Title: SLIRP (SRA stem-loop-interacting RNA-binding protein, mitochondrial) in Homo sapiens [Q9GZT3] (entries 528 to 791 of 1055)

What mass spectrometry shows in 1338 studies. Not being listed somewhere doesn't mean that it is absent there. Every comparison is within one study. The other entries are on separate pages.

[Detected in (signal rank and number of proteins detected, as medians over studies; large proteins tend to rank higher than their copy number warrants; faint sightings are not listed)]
podocytes | rank 1100 of 2700 (2 studies, 1000 to 1100)
glioblastoma tumor | rank 1200 of 3100 (1 study)
HPNE cells | rank 1500 of 4900 (1 study)
MKL-1 cells (Homo sapiens with Merkel cell polyomavirus) | rank 1300 of 3900 (1 study)
HFF-1 cells | rank 1400 of 4700 (4 studies, 780 to 1700)
exocrine pancreas | rank 1600 of 5800 (2 studies)
pericytes | rank 1700 of 6500 (1 study)
iPSC-derived microglia | rank 1700 of 6500 (3 studies, 1300 to 2900)
A549-hACE2 cells | rank 1700 of 6700 (1 study)
differentiated SH-SY5Y cells | rank 770 of 1300 (1 study)
limbal epithelial stem cells | rank 1400 of 4100 (1 study)
CFPAC-1 cells | rank 990 of 2200 (2 studies, 860 to 1100)
monocyte-derived macrophages | rank 1400 of 4300 (9 studies, middle half 1100 to 1700)
SK-MEL-2 cells | rank 1700 of 6600 (1 study)
lung microvascular endothelial cells | rank 1400 of 4600 (1 study)
liver | rank 1500 of 4700 (19 studies, middle half 1200 to 1600)
pancreatic tumor | rank 1900 of 7600 (3 studies, 1200 to 3300)
LM3 cells | rank 1600 of 5300 (1 study)
endothelial colony forming cells | rank 2000 of 8300 (1 study)
A549-hACE2 cells (Homo sapiens with Severe acute respiratory syndrome coronavirus 2) | rank 1800 of 6700 (1 study)
92-1 cells | rank 1200 of 2900 (1 study)
hepatocyte-like cells | rank 1200 of 3300 (1 study)
blood outgrowth endothelial cells | rank 2000 of 8300 (1 study)
prefrontal cortex | rank 2000 of 8500 (1 study)
breast cell lines | rank 1100 of 2300 (1 study)
hepatocyte spheroids | rank 1200 of 3200 (3 studies, 810 to 1700)
bronchial epithelial cells (Homo sapiens with Severe acute respiratory syndrome coronavirus 2) | rank 1600 of 5400 (1 study)
COR-L24 cells | rank 2000 of 8500 (1 study)
SCC-25 cells | rank 1200 of 3300 (1 study)
myotubes | rank 1100 of 2500 (3 studies, 740 to 1500)
MDA-MB-231-LM2 cells | rank 1600 of 5600 (1 study)
cerebellum | rank 1300 of 3500 (4 studies, 640 to 2100)
mature monocyte-derived dendritic cells (Homo sapiens with human herpesvirus 2) | rank 1400 of 3800 (1 study)
bronchial epithelial cells (Homo sapiens with Severe acute respiratory syndrome-related coronavirus) | rank 1600 of 5400 (1 study)
AC16 cells (Homo sapiens with Severe acute respiratory syndrome coronavirus 2) | rank 1400 of 4400 (1 study)
entorhinal cortex | rank 1500 of 4800 (1 study)
colon mucosa | rank 1300 of 3700 (4 studies, 920 to 2200)
Capan-2 cells | rank 1100 of 2400 (3 studies, 700 to 1800)
anterior lens capsule | rank 1600 of 5500 (1 study)
CD4+CCR6+ T cells | rank 1600 of 5000 (1 study)
HPB-ALL cells | rank 1300 of 3200 (1 study)
choroid plexus organoids | rank 1800 of 6300 (1 study)
iPSC-derived astrocytes (Homo sapiens with JC polyomavirus) | rank 1900 of 7600 (1 study)
fibroblasts (Homo sapiens with human cytomegalovirus) | rank 1800 of 6600 (1 study)
cancer-associated fibroblasts | rank 1800 of 6700 (2 studies, 860 to 2800)
kidney tubulointerstitium | rank 1800 of 6800 (1 study)
CA1 region of hippocampus | rank 1600 of 5300 (1 study)
ARPE-19 cells | rank 1800 of 6600 (2 studies, 1300 to 2300)
glioblastoma stem cells | rank 1300 of 3400 (1 study)
WPMY-1 cells | rank 1300 of 3100 (1 study)
adipocytes | rank 1400 of 3700 (2 studies, 1100 to 1700)
NCI-H1568 cells | rank 1900 of 7200 (1 study)
oral squamous cell carcinoma | rank 1500 of 4600 (1 study)
cardiac endothelial cells | rank 2100 of 8400 (1 study)
skeletal muscle | rank 1100 of 2300 (14 studies, middle half 910 to 1300)
testis | rank 1800 of 5700 (1 study)
skeletal muscle fibers | rank 1100 of 2100 (6 studies, 740 to 1900)
iPSC-derived neuronal cells | rank 2000 of 7600 (1 study)
aortic endothelial cells | rank 1800 of 6100 (2 studies)
pancreatic neuroendocrine neoplasm | rank 1900 of 7000 (1 study)
GAMG cells | rank 1900 of 7000 (2 studies, 1300 to 2600)
hippocampus | rank 1500 of 4100 (4 studies, 940 to 1900)
cortical plate | rank 1200 of 2600 (1 study)
mature monocyte-derived dendritic cells (Homo sapiens with human herpesvirus 1) | rank 1400 of 3800 (1 study)
HaCaT cells (Homo sapiens with Human alphaherpesvirus 1) | rank 1800 of 5800 (1 study)
PeTa cells | rank 1400 of 3700 (1 study)
pancreatic ductal adenocarcinoma cells | rank 900 of 1400 (1 study)
osteosarcoma cells | rank 2000 of 7100 (1 study)
chronic lymphocytic leukemia cells | rank 1500 of 3800 (3 studies, 660 to 2900)
dermal lymphatic endothelial cells | rank 1600 of 4600 (1 study)
NB1 cells | rank 2200 of 8300 (2 studies, 840 to 3500)
tonsil | rank 1400 of 3600 (2 studies, 1400 to 1500)
liver endothelial cells | rank 2200 of 8400 (1 study)
neural stem cell spheroids | rank 1200 of 2600 (1 study)
Purkinje cells | rank 1400 of 3400 (1 study)
SiHa cells (Homo sapiens with Human papillomavirus type 16) | rank 1500 of 3900 (1 study)
tubulointerstitium | rank 870 of 1300 (1 study)
gingival fibroblasts (Homo sapiens with Human alphaherpesvirus 1) | rank 1800 of 5200 (1 study)
LN-229 cells | rank 1300 of 2900 (1 study)
activated CD4+ T cells | rank 1400 of 3400 (1 study)
honeycomb cyst airway | rank 1500 of 3500 (1 study)
H226 cells | rank 1400 of 3100 (1 study)
NCM460 cells | rank 900 of 1300 (1 study)
lung tumor | rank 1700 of 4700 (5 studies, 1100 to 2800)
NALM-6 cells | rank 2200 of 8100 (1 study)
UPMM3 cells | rank 1400 of 3200 (1 study)
mesenchymal stem cells | rank 1700 of 4800 (4 studies, 1500 to 2600)
bone marrow mesenchymal stromal cells | rank 1700 of 4800 (2 studies, 1200 to 2300)
BT-549 cells | rank 1900 of 5900 (4 studies, 1400 to 2800)
pancreatic β-like cell spheroids | rank 1200 of 2400 (1 study)
luminal progenitor cells | rank 1900 of 5800 (1 study)
KBM-7 cells | rank 2200 of 7500 (1 study)
proximal colon | rank 990 of 1600 (1 study)
NCI-H838 cells | rank 1400 of 3100 (1 study)
CD8+ T cells | rank 1300 of 2600 (3 studies, 730 to 1500)
skull | rank 1600 of 4200 (2 studies, 1300 to 2000)
small airway | rank 1300 of 2600 (1 study)
urothelial tumoroids | rank 1600 of 3800 (1 study)
HCCLM3 cells | rank 1900 of 5800 (1 study)
exocrine pancreas parenchyma | rank 2000 of 5900 (1 study)
N/TERT keratinocytes | rank 1800 of 4700 (1 study)
dental pulp stem cells | rank 1700 of 4400 (1 study)
meibomian gland carcinoma cells | rank 1600 of 3800 (1 study)
epithelium overlying fibroblastic foci | rank 1300 of 2500 (1 study)
CD3+ T cells | rank 1400 of 3100 (1 study)
monocyte-derived mature dendritic cells (Homo sapiens with Human alphaherpesvirus 2) | rank 1600 of 3900 (1 study)
Hs 578T cells | rank 1900 of 5600 (2 studies, 1700 to 2200)
AML blasts | rank 2000 of 5800 (2 studies, 1200 to 2800)
HFE145 cells | rank 1300 of 2400 (1 study)
distal colon | rank 1000 of 1600 (1 study)
temporal cortex | rank 1900 of 5300 (1 study)
myospheres | rank 1300 of 2500 (1 study)
thyroid gland | rank 1700 of 4100 (2 studies, 820 to 2500)
A673 cells | rank 2000 of 5900 (2 studies, 1800 to 2200)
macrophages | rank 1600 of 3600 (2 studies, 1300 to 1900)
differentiated neurons | rank 1500 of 3200 (1 study)
white matter | rank 1800 of 4700 (2 studies, 1700 to 2000)
monocytes | rank 1600 of 3400 (2 studies, 1200 to 1900)
urothelial tumor cells | rank 1600 of 3700 (1 study)
monocyte-derived dendritic cells | rank 1200 of 2100 (1 study)
pluripotent stem cell-derived neurons | rank 1700 of 4100 (1 study)
fibroblastic foci | rank 1400 of 2700 (1 study)
adipose-derived stem cells | rank 1500 of 3100 (1 study)
UPMM2 cells | rank 1500 of 3000 (1 study)
HBLAK cells | rank 1300 of 2400 (1 study)
olfactory neuroepithelial cells | rank 1500 of 2900 (1 study)
MUTZ-3 cells | rank 1700 of 4200 (1 study)
induced regulatory T cells | rank 1600 of 3500 (1 study)
stratum corneum | rank 1600 of 3500 (1 study)
right ventricle myocardium | rank 1400 of 2600 (1 study)
RT-112 cells | rank 1400 of 2600 (1 study)
brown adipocytes | rank 1500 of 3100 (1 study)
monocyte-derived mature dendritic cells (Homo sapiens with Human alphaherpesvirus 1) | rank 1700 of 3900 (1 study)
1BR3-hTERT cells | rank 2300 of 7400 (1 study)
naive T cells | rank 2000 of 5400 (1 study)
premotor cortex | rank 1700 of 3700 (1 study)
Patu-T cells | rank 1400 of 2800 (1 study)
craniopharyngioma | rank 1600 of 3600 (1 study)
HFE cells | rank 1100 of 1700 (1 study)
perirhinal cortex | rank 1900 of 4900 (1 study)
2-cell embryo | rank 2200 of 6100 (1 study)
cardiac fibroblasts | rank 1600 of 3200 (2 studies, 1400 to 1700)
VM-Cub-1 cells | rank 1400 of 2400 (1 study)
osteoblasts | rank 2300 of 7100 (1 study)
MO3.13 cells | rank 1400 of 2600 (2 studies, 920 to 1900)
bile duct | rank 1900 of 4600 (1 study)
BJ-5ta cells | rank 2200 of 6400 (1 study)
intestinal epithelial cell monolayers | rank 2100 of 5500 (1 study)
high-grade glioma | rank 1900 of 4600 (1 study)
peripheral blood mononuclear cells | rank 2200 of 6100 (4 studies, 1100 to 3100)
ventricular zone | rank 1400 of 2600 (1 study)
giant cell tumor of bone cells | rank 2400 of 7000 (1 study)
bone marrow mesenchymal progenitor cells | rank 1700 of 3500 (1 study)
breast | rank 1900 of 4200 (4 studies, 650 to 3300)
pancreatic tumor epithelium | rank 1600 of 3200 (1 study)
myoblasts | rank 1500 of 2700 (2 studies, 880 to 2100)
coronary artery smooth muscle cells | rank 1700 of 3600 (2 studies, 1700 to 1800)
metastatic tumor | rank 1300 of 2100 (1 study)
RC-K8 cells | rank 2600 of 7800 (1 study)
D283 Med cells | rank 2800 of 9600 (1 study)
tumor | rank 2300 of 6200 (1 study)
lymphoblastoid cells | rank 1800 of 3600 (2 studies, 1600 to 1900)
articular chondrocytes | rank 2500 of 7200 (1 study)
HFFF2 cells (Homo sapiens with Human betaherpesvirus 5) | rank 2400 of 6800 (1 study)
monocyte-derived mature dendritic cells | rank 1800 of 3900 (1 study)
conventional CD4+ T cells | rank 1600 of 3000 (1 study)
ovarian carcinoma | rank 2000 of 4400 (1 study)
MOLT-4 cells | rank 2200 of 5600 (2 studies, 1700 to 2800)
bronchoalveolar lavage fluid | rank 2000 of 4600 (1 study)
internal thoracic artery endothelial cells | rank 1600 of 3000 (1 study)
H1792 cells | rank 1600 of 2900 (1 study)
iPSC-derived neural cells | rank 2700 of 8300 (1 study)
mature monocyte-derived dendritic cells | rank 1800 of 3800 (1 study)
placenta | rank 1500 of 2500 (1 study)
cortical neurons | rank 1400 of 2200 (1 study)
memory T cells | rank 2200 of 5500 (1 study)
regulatory T cells | rank 1700 of 3100 (1 study)
organotypic epidermis | rank 2500 of 6700 (1 study)
epidermal keratinocytes | rank 1800 of 3400 (2 studies, 1300 to 2200)
HFFF-TERT fibroblasts | rank 2500 of 6900 (2 studies, 2400 to 2700)
HFFF-TERT fibroblasts (Homo sapiens with Vaccinia virus) | rank 2600 of 6900 (2 studies, 2300 to 2800)
thymus | rank 1700 of 3100 (1 study)
neutrophils | rank 1900 of 3800 (2 studies, 1100 to 2700)
anus | rank 1600 of 2600 (1 study)
sonicate fluid | rank 1600 of 2700 (1 study)
stem cell-derived cardiomyocyte aggregates | rank 2000 of 4000 (1 study)
skeletal muscle myotubes | rank 1900 of 3400 (2 studies, 1500 to 2300)
HFFF-TERT fibroblasts (Homo sapiens with Human betaherpesvirus 5) | rank 2800 of 7800 (1 study)
adrenal medulla | rank 1600 of 2400 (1 study)
hTERT-BJ-5ta fibroblasts | rank 1600 of 2300 (1 study)
skin | rank 2300 of 5000 (2 studies, 1500 to 3100)
NCH82 cells | rank 1700 of 2600 (1 study)
TIG-3 cells | rank 2700 of 6700 (1 study)
paraganglioma | rank 1900 of 3500 (1 study)
UPMD2 cells | rank 1900 of 3200 (1 study)
cervical squamous cell carcinoma cells | rank 2600 of 6300 (1 study)
RERF-LC-KJ cells | rank 1900 of 3300 (1 study)
OCI-Ly1 cells | rank 3000 of 7900 (1 study)
metastatic pancreatic ductal adenocarcinoma tumor | rank 2900 of 7000 (1 study)
THP-1 macrophages (Homo sapiens with Vaccinia virus) | rank 3000 of 7200 (1 study)
synovial fibroblasts | rank 2700 of 6000 (1 study)
cortical organoids | rank 2400 of 4900 (3 studies, 2200 to 2900)
SEM cells | rank 3200 of 8100 (1 study)
intermediate monocytes | rank 2300 of 4100 (1 study)
HFFF-TERT fibroblasts (Homo sapiens with human cytomegalovirus) | rank 3000 of 7300 (1 study)
myoblasts (Homo sapiens with Zika virus) | rank 2000 of 3300 (1 study)
HFF-1 cells (Homo sapiens with Monkeypox virus) | rank 2000 of 3000 (1 study)
LPS141 cells | rank 2900 of 6600 (1 study)
retinal pigment epithelium | rank 3100 of 7100 (1 study)
adipose tissue mast cells | rank 2000 of 3000 (1 study)
circulating osteoprogenitor cells | rank 2000 of 2900 (1 study)
epidermis of skin equivalent | rank 2200 of 3700 (1 study)
MRC-5 cells | rank 2900 of 5900 (1 study)
OKF6/TERT1 cells | rank 2500 of 4100 (1 study)
spleen | rank 2200 of 3200 (1 study)
meninges | rank 2100 of 3100 (1 study)
mammary epithelial and breast cancer cell lines | rank 2500 of 4300 (1 study)
MRC-5 cells (Homo sapiens with Simian adenovirus Y25 with Severe acute respiratory syndrome coronavirus 2) | rank 3000 of 5900 (1 study)
fibroblasts (Homo sapiens with Murine respirovirus) | rank 3300 of 7300 (1 study)
placental villi (Homo sapiens with Zika virus) | rank 2200 of 3200 (1 study)
HLE-B3 cells | rank 2700 of 4600 (1 study)
Tig120 fibroblasts | rank 2300 of 3500 (1 study)
HFFF2 cells | rank 3300 of 6700 (1 study)
mesangial cells | rank 3400 of 6800 (1 study)
differentiated neural progenitor cells | rank 3100 of 5900 (1 study)
temporal lobe | rank 2500 of 3800 (1 study)
embryoid bodies | rank 3500 of 7200 (1 study)
LM2 cells | rank 3600 of 7400 (1 study)
LNCaP AI cells | rank 3400 of 6700 (1 study)
dentate gyrus | rank 3000 of 4900 (1 study)
urinary bladder | rank 2900 of 4600 (1 study)
pancreatic stroma | rank 3100 of 5300 (1 study)
skin-derived mast cells | rank 2800 of 4100 (1 study)
cultured breast cell line | rank 3600 of 6900 (1 study)
synovial membrane | rank 3700 of 7000 (1 study)
KM12L4a cells | rank 3400 of 5600 (1 study)
urothelial cells (Homo sapiens with BK polyomavirus) | rank 4500 of 7500 (1 study)
renal proximal tubular epithelial cells (Homo sapiens with BK polyomavirus) | rank 4600 of 7500 (1 study)
renal proximal tubular epithelial cells | rank 4600 of 7500 (1 study)
urothelial cells | rank 4700 of 7500 (1 study)
iPSC-derived retinal pigment epithelium | rank 5000 of 7600 (1 study)
Flp-In T-REx 293 cells | rank 5800 of 8300 (1 study)

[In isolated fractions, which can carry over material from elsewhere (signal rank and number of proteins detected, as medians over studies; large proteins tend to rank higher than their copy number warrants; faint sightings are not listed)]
K562 cells, mitochondria soluble fraction | rank 19 of 2200 (1 study)
U2OS cells, mitochondria-enriched membranes | rank 59 of 3900 (1 study)
HEK293T cells, mitochondria | rank 61 of 2800 (3 studies, 47 to 160)
HAP1 cells, mitochondria | rank 64 of 2700 (1 study)
HEK293 cells, exported nanoparticle-condensate complexes | rank 68 of 2500 (1 study)
HD-MB03 cells, nucleus | rank 83 of 2200 (1 study)
MDA-MB-231 cells, membranes | rank 120 of 4300 (1 study)
HEK293 cells, mitochondria | rank 110 of 3100 (6 studies, 12 to 310)
U2OS cells, mitochondrial membranes | rank 150 of 3600 (1 study)
induced pluripotent stem cells, mitochondria-enriched membranes | rank 140 of 3300 (1 study)
liver, mitochondria | rank 57 of 480 (1 study)
K562 cells, mitochondria insoluble fraction | rank 170 of 2700 (1 study)
HEK293 cells, nucleoplasm | rank 210 of 3700 (2 studies, 120 to 300)
umbilical vein endothelial cells, mitochondria (Homo sapiens with Acinetobacter baumannii) | rank 200 of 2600 (1 study)
fibroblasts, mitochondria | rank 210 of 2300 (1 study)
umbilical vein endothelial cells, mitochondria | rank 240 of 2900 (1 study)
SU-DHL-5 cells, chromatin | rank 260 of 3400 (1 study)
lung adenocarcinoma cell lines, membranes | rank 240 of 2200 (1 study)
fibroblasts, mitochondria-enriched membranes | rank 290 of 3100 (1 study)
HCT116 cells, mitochondria | rank 230 of 1900 (2 studies, 46 to 420)
HEK293T cells, gel filtration complex fractions | rank 230 of 1500 (1 study)
BLaER1 cells, chromatin | rank 410 of 4800 (1 study)